Pseudomonas putida PP_5024 (Amino acid ABC transporter, periplasmic amino acid-binding protein)

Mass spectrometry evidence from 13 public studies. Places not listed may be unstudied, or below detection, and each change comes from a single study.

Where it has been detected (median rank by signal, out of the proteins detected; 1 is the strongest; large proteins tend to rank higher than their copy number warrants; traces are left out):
• cultured cells  #450 of 2000 (13 studies, middle half 390 to 600)

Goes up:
• gacA deletion vs parent strain [engineered Pseudomonas putida KT2440 strain 2162 cells]: 3.7× (n=4)
• CRISPRi PP_0368+PP_0528+PP_0812 vs control strain [Pseudomonas putida KT2440 CRISPRi strains engineered for isoprenol production]: 1.6× (n=3)

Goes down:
• L-malate added to D-alanine vs D-alanine alone [engineered Pseudomonas putida KT2440 strain grown in M9 minimal medium]: 1.8× (n=3)
• glucose with acetate vs glucose alone [Pseudomonas putida KT2440 wild-type strain cultures]: 1.7× (n=3)
• 24 h vs 8 h in deepwell plates [Pseudomonas putida KT2440 engineered strain 2595]: 1.5× (n=3)
• 48 h vs 8 h in deepwell plates [Pseudomonas putida KT2440 engineered strain 2595]: 4.8× (n=3)
• 0.5 uM PQQ vs DMSO, start-phase culture [Pseudomonas putida KT2440 cells]: 1.6× (n=4)
• 50 uM PQQ vs DMSO, start-phase culture [Pseudomonas putida KT2440 cells]: 2× (n=4)